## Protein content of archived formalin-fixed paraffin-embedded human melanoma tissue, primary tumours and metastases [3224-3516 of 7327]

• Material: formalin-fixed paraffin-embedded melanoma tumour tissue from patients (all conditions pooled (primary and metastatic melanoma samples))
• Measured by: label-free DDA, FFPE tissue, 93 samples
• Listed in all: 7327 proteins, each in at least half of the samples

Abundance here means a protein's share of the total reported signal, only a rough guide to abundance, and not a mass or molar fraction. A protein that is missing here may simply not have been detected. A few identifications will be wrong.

ZC3H11A (Zinc finger CCCH domain-containing protein 11A) [O75152]: 32 ppm; WDR5 (WD repeat-containing protein 5) [P61964]: 32 ppm; MAP2K1 (Dual specificity mitogen-activated protein kinase kinase 1) [Q02750]: 32 ppm; APOBEC3G (DNA dC->dU-editing enzyme APOBEC-3G) [Q9HC16]: 32 ppm; GIPC1 (PDZ domain-containing protein GIPC1) [O14908]: 32 ppm; CRNKL1 (Crooked neck-like protein 1) [Q9BZJ0]: 32 ppm; KLC4 (Kinesin light chain 4) [Q9NSK0]: 32 ppm; NCEH1 (Neutral cholesterol ester hydrolase 1) [Q6PIU2]: 32 ppm; IBA57 (Iron-sulfur cluster assembly factor IBA57, mitochondrial) [Q5T440]: 32 ppm; DYNC1I1 (Cytoplasmic dynein 1 intermediate chain 1) [O14576]: 32 ppm; GTF2B (Transcription initiation factor IIB) [Q00403]: 32 ppm; ZBTB8OS (Protein archease) [Q8IWT0]: 32 ppm; MACROD1 (ADP-ribose glycohydrolase MACROD1) [Q9BQ69]: 32 ppm; SLC27A4 (Long-chain fatty acid transport protein 4) [Q6P1M0]: 32 ppm; ARMCX1 (Armadillo repeat-containing X-linked protein 1) [Q9P291]: 32 ppm; NADSYN1 (Glutamine-dependent NAD(+) synthetase) [Q6IA69]: 32 ppm; UCK2 (Uridine-cytidine kinase 2) [Q9BZX2]: 32 ppm; FAM118B (Protein FAM118B) [Q9BPY3]: 32 ppm; VAV2 (Guanine nucleotide exchange factor VAV2) [P52735]: 32 ppm; SPINK5 (Serine protease inhibitor Kazal-type 5) [Q9NQ38]: 32 ppm; SNX12 (Sorting nexin-12) [Q9UMY4]: 32 ppm; TBCK (TBC domain-containing protein kinase-like protein) [Q8TEA7]: 32 ppm; NDUFC2 (NADH dehydrogenase [ubiquinone] 1 subunit C2) [O95298]: 32 ppm; PPP1R12C (Protein phosphatase 1 regulatory subunit 12C) [Q9BZL4]: 32 ppm; NUDT1 (Oxidized purine nucleoside triphosphate hydrolase) [P36639]: 32 ppm; ADAM10 (Disintegrin and metalloproteinase domain-containing protein 10) [O14672]: 32 ppm; SEC61B (Protein transport protein Sec61 subunit beta) [P60468]: 32 ppm; RTN3 (Reticulon-3) [O95197]: 32 ppm.
RAB5A (Ras-related protein Rab-5A) [P20339]: 32 ppm; KRT12 (Keratin, type I cytoskeletal 12) [Q99456]: 32 ppm; PBDC1 (Protein PBDC1) [Q9BVG4]: 32 ppm; GALK2 (N-acetylgalactosamine kinase) [Q01415]: 32 ppm; GADD45GIP1 (Large ribosomal subunit protein mL64) [Q8TAE8]: 32 ppm; THYN1 (Thymocyte nuclear protein 1) [Q9P016]: 32 ppm; VTI1B (Vesicle transport through interaction with t-SNAREs homolog 1B) [Q9UEU0]: 32 ppm; HAGH (Hydroxyacylglutathione hydrolase, mitochondrial) [Q16775]: 32 ppm; SSR1 (Translocon-associated protein subunit alpha) [P43307]: 32 ppm; PIGK (GPI-anchor transamidase) [Q92643]: 32 ppm; TOMM40 (Mitochondrial import receptor subunit TOM40 homolog) [O96008]: 32 ppm; CDK7 (Cyclin-dependent kinase 7) [P50613]: 32 ppm; RPL7L1 (Ribosomal protein uL30-like) [Q6DKI1]: 32 ppm; WDR26 (WD repeat-containing protein 26) [Q9H7D7]: 32 ppm; SLC25A29 (Mitochondrial basic amino acids transporter) [Q8N8R3]: 32 ppm; XRN1 (5'-3' exoribonuclease 1) [Q8IZH2]: 32 ppm; PPIG (Peptidyl-prolyl cis-trans isomerase G) [Q13427]: 32 ppm; TRAF2 (TNF receptor-associated factor 2) [Q12933]: 32 ppm; C8orf33 (UPF0488 protein C8orf33) [Q9H7E9]: 32 ppm; CC2D1B (Coiled-coil and C2 domain-containing protein 1B) [Q5T0F9]: 31 ppm; COLEC12 (Collectin-12) [Q5KU26]: 31 ppm; GPR143 (G-protein coupled receptor 143) [P51810]: 31 ppm; MRPL12 (Large ribosomal subunit protein bL12m) [P52815]: 31 ppm; HSPA4L (Heat shock 70 kDa protein 4L) [O95757]: 31 ppm; SNX8 (Sorting nexin-8) [Q9Y5X2]: 31 ppm; NT5C2 (Cytosolic purine 5'-nucleotidase) [P49902]: 31 ppm; CLC (Galectin-10) [Q05315]: 31 ppm; MRPL14 (Large ribosomal subunit protein uL14m) [Q6P1L8]: 31 ppm.
RNF31 (E3 ubiquitin-protein ligase RNF31) [Q96EP0]: 31 ppm; RAB34 (Ras-related protein Rab-34) [Q9BZG1]: 31 ppm; MDN1 (Midasin) [Q9NU22]: 31 ppm; RAB3D (Ras-related protein Rab-3D) [O95716]: 31 ppm; PRKCA (Protein kinase C alpha type) [P17252]: 31 ppm; HERC4 (Probable E3 ubiquitin-protein ligase HERC4) [Q5GLZ8]: 31 ppm; RPF2 (Ribosome production factor 2 homolog) [Q9H7B2]: 31 ppm; RPL37A (Large ribosomal subunit protein eL43) [P61513]: 31 ppm; IGLV1-51 (Immunoglobulin lambda variable 1-51) [P01701]: 31 ppm; ELAC2 (Zinc phosphodiesterase ELAC protein 2) [Q9BQ52]: 31 ppm; CHIT1 (Chitotriosidase-1) [Q13231]: 31 ppm; IGKV3D-15 (Immunoglobulin kappa variable 3D-15) [A0A087WSY6]: 31 ppm; TMEM163 (Transmembrane protein 163) [Q8TC26]: 31 ppm; MBP (Myelin basic protein) [P02686]: 31 ppm; PLEKHA2 (Pleckstrin homology domain-containing family A member 2) [Q9HB19]: 31 ppm; IFIT2 (Interferon-induced protein with tetratricopeptide repeats 2) [P09913]: 31 ppm; TMEM205 (Transmembrane protein 205) [Q6UW68]: 31 ppm; KGD4 (Alpha-ketoglutarate dehydrogenase component 4) [P82909]: 31 ppm; ERH (Enhancer of rudimentary homolog) [P84090]: 31 ppm; EDC3 (Enhancer of mRNA-decapping protein 3) [Q96F86]: 31 ppm; ZPR1 (Zinc finger protein ZPR1) [O75312]: 31 ppm; FAM83H (Protein FAM83H) [Q6ZRV2]: 31 ppm; TAX1BP3 (Tax1-binding protein 3) [O14907]: 31 ppm; PGP (Glycerol-3-phosphate phosphatase) [A6NDG6]: 31 ppm; TBL1XR1 (F-box-like/WD repeat-containing protein TBL1XR1) [Q9BZK7]: 31 ppm; MMRN1 (Multimerin-1) [Q13201]: 31 ppm; PTPN9 (Tyrosine-protein phosphatase non-receptor type 9) [P43378]: 31 ppm; COMMD2 (COMM domain-containing protein 2) [Q86X83]: 31 ppm.
MYD88 (Myeloid differentiation primary response protein MyD88) [Q99836]: 31 ppm; CHMP5 (Charged multivesicular body protein 5) [Q9NZZ3]: 31 ppm; DHCR24 (Delta(24)-sterol reductase) [Q15392]: 31 ppm; NAB2 (NGFI-A-binding protein 2) [Q15742]: 31 ppm; NUDT19 (Acyl-coenzyme A diphosphatase NUDT19) [A8MXV4]: 31 ppm; MRPL20 (Large ribosomal subunit protein bL20m) [Q9BYC9]: 31 ppm; DHRS9 (Dehydrogenase/reductase SDR family member 9) [Q9BPW9]: 31 ppm; SNRPB2 (U2 small nuclear ribonucleoprotein B'') [P08579]: 31 ppm; GDAP1 (Ganglioside-induced differentiation-associated protein 1) [Q8TB36]: 31 ppm; MRPS22 (Small ribosomal subunit protein mS22) [P82650]: 31 ppm; CRTAC1 (Cartilage acidic protein 1) [Q9NQ79]: 31 ppm; ELMO2 (Engulfment and cell motility protein 2) [Q96JJ3]: 31 ppm; AP3M1 (AP-3 complex subunit mu-1) [Q9Y2T2]: 31 ppm; PYM1 (Partner of Y14 and mago) [Q9BRP8]: 31 ppm; NUP62 (Nuclear pore glycoprotein p62) [P37198]: 31 ppm; SMARCB1 (SWI/SNF-related matrix-associated actin-dependent regulator of chromatin subfamily B member 1) [Q12824]: 30 ppm; CSNK2B (Casein kinase II subunit beta) [P67870]: 30 ppm; APOC1 (Apolipoprotein C-I) [P02654]: 30 ppm; ATAD1 (Outer mitochondrial transmembrane helix translocase) [Q8NBU5]: 30 ppm; MRPL47 (Large ribosomal subunit protein uL29m) [Q9HD33]: 30 ppm; OXA1L (Mitochondrial inner membrane protein OXA1L) [Q15070]: 30 ppm; MRPL19 (Large ribosomal subunit protein bL19m) [P49406]: 30 ppm; FAM114A1 (Protein NOXP20) [Q8IWE2]: 30 ppm; PUM2 (Pumilio homolog 2) [Q8TB72]: 30 ppm; ZZEF1 (Zinc finger ZZ-type and EF-hand domain-containing protein 1) [O43149]: 30 ppm; SMARCD2 (SWI/SNF-related matrix-associated actin-dependent regulator of chromatin subfamily D member 2) [Q92925]: 30 ppm; GHITM (Growth hormone-inducible transmembrane protein) [Q9H3K2]: 30 ppm; CNOT9 (CCR4-NOT transcription complex subunit 9) [Q92600]: 30 ppm.
DNAAF10 (Dynein axonemal assembly factor 10) [Q96MX6]: 30 ppm; SLC2A3 (Solute carrier family 2, facilitated glucose transporter member 3) [P11169]: 30 ppm; OS9 (Protein OS-9) [Q13438]: 30 ppm; ZW10 (Centromere/kinetochore protein zw10 homolog) [O43264]: 30 ppm; MRPS31 (Small ribosomal subunit protein mS31) [Q92665]: 30 ppm; STK38 (Serine/threonine-protein kinase 38) [Q15208]: 30 ppm; CARM1 (Histone-arginine methyltransferase CARM1) [Q86X55]: 30 ppm; FKBP2 (Peptidyl-prolyl cis-trans isomerase FKBP2) [P26885]: 30 ppm; MED27 (Mediator of RNA polymerase II transcription subunit 27) [Q6P2C8]: 30 ppm; YARS2 (Tyrosine--tRNA ligase, mitochondrial) [Q9Y2Z4]: 30 ppm; EIF1 (Eukaryotic translation initiation factor 1) [P41567]: 30 ppm; ARL8A (ADP-ribosylation factor-like protein 8A) [Q96BM9]: 30 ppm; CYBC1 (Cytochrome b-245 chaperone 1) [Q9BQA9]: 30 ppm; CNPY2 (Protein canopy homolog 2) [Q9Y2B0]: 30 ppm; PARN (Poly(A)-specific ribonuclease PARN) [O95453]: 30 ppm; ORC5 (Origin recognition complex subunit 5) [O43913]: 30 ppm; EIF6 (Eukaryotic translation initiation factor 6) [P56537]: 30 ppm; UQCRH (Cytochrome b-c1 complex subunit 6, mitochondrial) [P07919]: 30 ppm; USE1 (Vesicle transport protein USE1) [Q9NZ43]: 30 ppm; WDR13 (WD repeat-containing protein 13) [Q9H1Z4]: 30 ppm; XAB2 (Pre-mRNA-splicing factor SYF1) [Q9HCS7]: 30 ppm; RPS27 (Small ribosomal subunit protein eS27) [P42677]: 30 ppm; RAB5B (Ras-related protein Rab-5B) [P61020]: 30 ppm; CTSC (Dipeptidyl peptidase 1) [P53634]: 30 ppm; ANKRD17 (Ankyrin repeat domain-containing protein 17) [O75179]: 30 ppm; DOK3 (Docking protein 3) [Q7L591]: 30 ppm; HBS1L (HBS1-like protein) [Q9Y450]: 30 ppm; MIF4GD (MIF4G domain-containing protein) [A9UHW6]: 30 ppm.
NARF (Nuclear prelamin A recognition factor) [Q9UHQ1]: 30 ppm; CHDH (Choline dehydrogenase, mitochondrial) [Q8NE62]: 30 ppm; COPS3 (COP9 signalosome complex subunit 3) [Q9UNS2]: 30 ppm; NOL11 (Nucleolar protein 11) [Q9H8H0]: 30 ppm; ITIH3 (Inter-alpha-trypsin inhibitor heavy chain H3) [Q06033]: 30 ppm; BACC1 (BPTF-associated chromatin complex component 1) [Q8IXM2]: 29 ppm; ASPSCR1 (Tether containing UBX domain for GLUT4) [Q9BZE9]: 29 ppm; GLMN (Glomulin) [Q92990]: 29 ppm; ABI3 (ABI gene family member 3) [Q9P2A4]: 29 ppm; BIN2 (Bridging integrator 2) [Q9UBW5]: 29 ppm; CSTF1 (Cleavage stimulation factor subunit 1) [Q05048]: 29 ppm; BCL10 (B-cell lymphoma/leukemia 10) [O95999]: 29 ppm; DNAJC1 (DnaJ homolog subfamily C member 1) [Q96KC8]: 29 ppm; LBP (Lipopolysaccharide-binding protein) [P18428]: 29 ppm; ATRX (Transcriptional regulator ATRX) [P46100]: 29 ppm; HLA-F (HLA class I histocompatibility antigen, alpha chain F) [P30511]: 29 ppm; FKBP8 (Peptidyl-prolyl cis-trans isomerase FKBP8) [Q14318]: 29 ppm; CHD3 (Chromodomain-helicase-DNA-binding protein 3) [Q12873]: 29 ppm; PPP2R5E (Serine/threonine-protein phosphatase 2A 56 kDa regulatory subunit epsilon isoform) [Q16537]: 29 ppm; TACO1 (Translational activator of cytochrome c oxidase 1) [Q9BSH4]: 29 ppm; EMC2 (ER membrane protein complex subunit 2) [Q15006]: 29 ppm; GRK6 (G protein-coupled receptor kinase 6) [P43250]: 29 ppm; MRPS25 (Small ribosomal subunit protein mS25) [P82663]: 29 ppm; RCN2 (Reticulocalbin-2) [Q14257]: 29 ppm; DNASE2 (Deoxyribonuclease-2-alpha) [O00115]: 29 ppm; NDUFS4 (NADH dehydrogenase [ubiquinone] iron-sulfur protein 4, mitochondrial) [O43181]: 29 ppm; CBFB (Core-binding factor subunit beta) [Q13951]: 29 ppm; TMEM245 (Transmembrane protein 245) [Q9H330]: 29 ppm.
AP3S1 (AP-3 complex subunit sigma-1) [Q92572]: 29 ppm; SEPHS1 (Selenide, water dikinase 1) [P49903]: 29 ppm; EXOSC2 (Exosome complex component RRP4) [Q13868]: 29 ppm; ARFGAP1 (ADP-ribosylation factor GTPase-activating protein 1) [Q8N6T3]: 29 ppm; PCDHB2 (Protocadherin beta-2) [Q9Y5E7]: 29 ppm; MTMR9 (Myotubularin-related protein 9) [Q96QG7]: 29 ppm; DHX16 (Pre-mRNA-splicing factor ATP-dependent RNA helicase DHX16) [O60231]: 29 ppm; PPP4C (Serine/threonine-protein phosphatase 4 catalytic subunit) [P60510]: 29 ppm; LPL (Lipoprotein lipase) [P06858]: 29 ppm; SRSF5 (Serine/arginine-rich splicing factor 5) [Q13243]: 29 ppm; FN3K (Fructosamine-3-kinase) [Q9H479]: 29 ppm; PLEKHA5 (Pleckstrin homology domain-containing family A member 5) [Q9HAU0]: 29 ppm; NRAS (GTPase NRas) [P01111]: 29 ppm; SLC16A3 (Monocarboxylate transporter 4) [O15427]: 29 ppm; FNDC3A (Fibronectin type-III domain-containing protein 3A) [Q9Y2H6]: 29 ppm; DNAJC19 (Mitochondrial import inner membrane translocase subunit TIM14) [Q96DA6]: 29 ppm; CRLF3 (Cytokine receptor-like factor 3) [Q8IUI8]: 29 ppm; ITGA7 (Integrin alpha-7) [Q13683]: 28 ppm; CR2 (Complement receptor type 2) [P20023]: 28 ppm; AQP5 (Aquaporin-5) [P55064]: 28 ppm; APOO (MICOS complex subunit MIC26) [Q9BUR5]: 28 ppm; PSPH (Phosphoserine phosphatase) [P78330]: 28 ppm; TFB2M (Dimethyladenosine transferase 2, mitochondrial) [Q9H5Q4]: 28 ppm; PPP1R10 (Serine/threonine-protein phosphatase 1 regulatory subunit 10) [Q96QC0]: 28 ppm; ATL1 (Atlastin-1) [Q8WXF7]: 28 ppm; MAPK13 (Mitogen-activated protein kinase 13) [O15264]: 28 ppm; OAS1 (2'-5'-oligoadenylate synthase 1) [P00973]: 28 ppm; NDUFA7 (NADH dehydrogenase [ubiquinone] 1 alpha subcomplex subunit 7) [O95182]: 28 ppm.
EIF3K (Eukaryotic translation initiation factor 3 subunit K) [Q9UBQ5]: 28 ppm; NAA10 (N-alpha-acetyltransferase 10) [P41227]: 28 ppm; CSNK2A2 (Casein kinase II subunit alpha') [P19784]: 28 ppm; LAMTOR1 (Ragulator complex protein LAMTOR1) [Q6IAA8]: 28 ppm; GNG11 (Guanine nucleotide-binding protein G(I)/G(S)/G(O) subunit gamma-11) [P61952]: 28 ppm; CYB5A (Cytochrome b5) [P00167]: 28 ppm; PIK3R4 (Phosphoinositide 3-kinase regulatory subunit 4) [Q99570]: 28 ppm; RCSD1 (CapZ-interacting protein) [Q6JBY9]: 28 ppm; RASSF2 (Ras association domain-containing protein 2) [P50749]: 28 ppm; MBLAC2 (Acyl-coenzyme A thioesterase MBLAC2) [Q68D91]: 28 ppm; HEBP2 (Heme-binding protein 2) [Q9Y5Z4]: 28 ppm; CNNM3 (Metal transporter CNNM3) [Q8NE01]: 28 ppm; EPS8 (Epidermal growth factor receptor kinase substrate 8) [Q12929]: 28 ppm; VTA1 (Vacuolar protein sorting-associated protein VTA1 homolog) [Q9NP79]: 28 ppm; PBK (Lymphokine-activated killer T-cell-originated protein kinase) [Q96KB5]: 28 ppm; WDR81 (WD repeat-containing protein 81) [Q562E7]: 28 ppm; MORF4L1 (Mortality factor 4-like protein 1) [Q9UBU8]: 28 ppm; POLDIP3 (Polymerase delta-interacting protein 3) [Q9BY77]: 28 ppm; TMEM63B (Mechanosensitive cation channel TMEM63B) [Q5T3F8]: 28 ppm; SLC44A2 (Choline transporter-like protein 2) [Q8IWA5]: 28 ppm; NDUFAF2 (NADH dehydrogenase [ubiquinone] 1 alpha subcomplex assembly factor 2) [Q8N183]: 28 ppm; AP1G2 (AP-1 complex subunit gamma-like 2) [O75843]: 28 ppm; MRPS26 (Small ribosomal subunit protein mS26) [Q9BYN8]: 28 ppm; KIF4A (Chromosome-associated kinesin KIF4A) [O95239]: 28 ppm; HSD17B8 ((3R)-3-hydroxyacyl-CoA dehydrogenase) [Q92506]: 28 ppm; SPON1 (Spondin-1) [Q9HCB6]: 28 ppm; PLSCR1 (Phospholipid scramblase 1) [O15162]: 28 ppm; IGKV2-28 (Immunoglobulin kappa variable 2-28) [A0A075B6P5]: 28 ppm.
YY1 (Transcriptional repressor protein YY1) [P25490]: 28 ppm; EPS15L1 (Epidermal growth factor receptor substrate 15-like 1) [Q9UBC2]: 28 ppm; FAM210A (Protein FAM210A) [Q96ND0]: 28 ppm; SGCD (Delta-sarcoglycan) [Q92629]: 28 ppm; AGPAT3 (1-acyl-sn-glycerol-3-phosphate acyltransferase gamma) [Q9NRZ7]: 27 ppm; TOM1L2 (TOM1-like protein 2) [Q6ZVM7]: 27 ppm; MORC2 (ATPase MORC2) [Q9Y6X9]: 27 ppm; THEMIS2 (Protein THEMIS2) [Q5TEJ8]: 27 ppm; TATDN1 (Deoxyribonuclease TATDN1) [Q6P1N9]: 27 ppm; ITSN1 (Intersectin-1) [Q15811]: 27 ppm; PPM1A (Protein phosphatase 1A) [P35813]: 27 ppm; ICAM1 (Intercellular adhesion molecule 1) [P05362]: 27 ppm; TRAPPC6B (Trafficking protein particle complex subunit 6B) [Q86SZ2]: 27 ppm; ACOX3 (Peroxisomal acyl-coenzyme A oxidase 3) [O15254]: 27 ppm; NEDD8 (Ubiquitin-like protein NEDD8) [Q15843]: 27 ppm; PDLIM3 (PDZ and LIM domain protein 3) [Q53GG5]: 27 ppm; FYTTD1 (UAP56-interacting factor) [Q96QD9]: 27 ppm; WFS1 (Wolframin) [O76024]: 27 ppm; CELF2 (CUGBP Elav-like family member 2) [O95319]: 27 ppm; CDIPT (CDP-diacylglycerol--inositol 3-phosphatidyltransferase) [O14735]: 27 ppm; ARID1A (AT-rich interactive domain-containing protein 1A) [O14497]: 27 ppm; SCAMP1 (Secretory carrier-associated membrane protein 1) [O15126]: 27 ppm; CLEC3B (Tetranectin) [P05452]: 27 ppm; MRPL4 (Large ribosomal subunit protein uL4m) [Q9BYD3]: 27 ppm; QTRT1 (Queuine tRNA-ribosyltransferase catalytic subunit 1) [Q9BXR0]: 27 ppm; FIP1L1 (Pre-mRNA 3'-end-processing factor FIP1) [Q6UN15]: 27 ppm; CHI3L1 (Chitinase-3-like protein 1) [P36222]: 27 ppm; NAAA (N-acylethanolamine-hydrolyzing acid amidase) [Q02083]: 27 ppm.
IL18 (Interleukin-18) [Q14116]: 27 ppm; FNTA (Protein farnesyltransferase/geranylgeranyltransferase type-1 subunit alpha) [P49354]: 27 ppm; ARMC10 (Armadillo repeat-containing protein 10) [Q8N2F6]: 27 ppm; CDK5 (Cyclin-dependent kinase 5) [Q00535]: 27 ppm; ENOSF1 (Mitochondrial enolase superfamily member 1) [Q7L5Y1]: 27 ppm; CDC27 (Cell division cycle protein 27 homolog) [P30260]: 27 ppm; WDR46 (WD repeat-containing protein 46) [O15213]: 27 ppm; RBM34 (RNA-binding protein 34) [P42696]: 27 ppm; TAPT1 (Transmembrane anterior posterior transformation protein 1 homolog) [Q6NXT6]: 27 ppm; LY75 (Lymphocyte antigen 75) [O60449]: 27 ppm; GDPD3 (Lysophospholipase D GDPD3) [Q7L5L3]: 27 ppm; ERLEC1 (Endoplasmic reticulum lectin 1) [Q96DZ1]: 27 ppm; MRPL15 (Large ribosomal subunit protein uL15m) [Q9P015]: 27 ppm; IGHV3-30 (Immunoglobulin heavy variable 3-30) [P01768]: 27 ppm; COG1 (Conserved oligomeric Golgi complex subunit 1) [Q8WTW3]: 27 ppm; FOCAD (Focadhesin) [Q5VW36]: 27 ppm; NUBP2 (Cytosolic Fe-S cluster assembly factor NUBP2) [Q9Y5Y2]: 27 ppm; EIF2B4 (Translation initiation factor eIF2B subunit delta) [Q9UI10]: 26 ppm; ALDH3A1 (Aldehyde dehydrogenase, dimeric NADP-preferring) [P30838]: 26 ppm; TNPO2 (Transportin-2) [O14787]: 26 ppm; KRT13 (Keratin, type I cytoskeletal 13) [P13646]: 26 ppm; MRPL3 (Large ribosomal subunit protein uL3m) [P09001]: 26 ppm; SKIC8 (Superkiller complex protein 8) [Q9GZS3]: 26 ppm; NLN (Neurolysin, mitochondrial) [Q9BYT8]: 26 ppm; NENF (Neudesin) [Q9UMX5]: 26 ppm; TXNDC12 (Thioredoxin domain-containing protein 12) [O95881]: 26 ppm; NDUFB9 (NADH dehydrogenase [ubiquinone] 1 beta subcomplex subunit 9) [Q9Y6M9]: 26 ppm; TTC38 (Tetratricopeptide repeat protein 38) [Q5R3I4]: 26 ppm.
DECR2 (Peroxisomal 2,4-dienoyl-CoA reductase [(3E)-enoyl-CoA-producing]) [Q9NUI1]: 26 ppm; UNK (RING finger protein unkempt homolog) [Q9C0B0]: 26 ppm; GRWD1 (Glutamate-rich WD repeat-containing protein 1) [Q9BQ67]: 26 ppm; DNAJA3 (DnaJ homolog subfamily A member 3, mitochondrial) [Q96EY1]: 26 ppm; MRPS28 (Small ribosomal subunit protein bS1m) [Q9Y2Q9]: 26 ppm; SLMAP (Sarcolemmal membrane-associated protein) [Q14BN4]: 26 ppm; MRPL17 (Large ribosomal subunit protein bL17m) [Q9NRX2]: 26 ppm; DDX56 (Probable ATP-dependent RNA helicase DDX56) [Q9NY93]: 26 ppm; SERPINB13 (Serpin B13) [Q9UIV8]: 26 ppm; TMED1 (Transmembrane emp24 domain-containing protein 1) [Q13445]: 26 ppm; CDC123 (Translation initiation factor eIF2 assembly protein) [O75794]: 26 ppm; UPF2 (Regulator of nonsense transcripts 2) [Q9HAU5]: 26 ppm; PAK1IP1 (p21-activated protein kinase-interacting protein 1) [Q9NWT1]: 26 ppm.